Cer 18:1;O2/20:3

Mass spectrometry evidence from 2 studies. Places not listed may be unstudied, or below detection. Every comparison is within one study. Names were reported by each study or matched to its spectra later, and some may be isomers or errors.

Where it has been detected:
brain organoids (Homo sapiens) [1 study]
liver (Mus musculus) [1 study]
liver tumor (Mus musculus) [1 study]